**SCO2116 putative secreted protein, Streptomyces coelicolor**

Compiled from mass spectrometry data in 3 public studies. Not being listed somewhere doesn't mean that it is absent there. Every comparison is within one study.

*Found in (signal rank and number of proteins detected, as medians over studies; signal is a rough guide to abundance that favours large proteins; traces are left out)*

cultured cells  rank 730 of 1800 (3 studies, 40 to 1100)

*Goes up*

mycelium of Streptomyces coelicolor M1152 from batch fermentations vs mycelium of Streptomyces coelicolor M145 from batch fermentations | M1152 vs M145 at 33 h after inoculation | 2.5x (n=3)
Streptomyces coelicolor colonies grown on SFM agar | strain 2H1I vs wild type | 1.7x (n=3)

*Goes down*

mycelium of Streptomyces coelicolor M1152 from batch fermentations | 65 h vs 33 h after inoculation (after vs before phosphate depletion) | 1.9x (n=3)